Title: C32H11.4 CUB-like domain-containing protein in Caenorhabditis elegans

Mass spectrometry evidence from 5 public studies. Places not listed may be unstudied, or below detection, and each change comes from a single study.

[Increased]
  UV-B (60 mJ/cm2, 6 h) vs mock treatment, in whole L1 larvae of Caenorhabditis elegans (wild type N2): 2.3× (n=5)
  UV-B (60 mJ/cm2, 6 h) vs mock treatment, in whole L1 larvae of Caenorhabditis elegans lin-52(n771) mutants: 2.2× (n=5)
  ufd-3 mutant vs wild type, in whole Caenorhabditis elegans worms: 6× (n=3)
  vhl-1(ok161) mutant vs wild type, in young adult Caenorhabditis elegans worms: quantified only in vhl-1 mutant (n=3)
  cisplatin (300 ug/ml, 6 h) vs untreated, in 1-day-old adult Caenorhabditis elegans wild-type worms: 2.6× (n=4)
  cisplatin (300 ug/ml, 6 h) vs untreated, in sek-1 mutants, in 1-day-old adult Caenorhabditis elegans sek-1 mutant worms: 5× (n=4)

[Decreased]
  day 6 vs day 0, wild type, in insoluble protein aggregates from Caenorhabditis elegans: quantified only in wt D0 (n=3)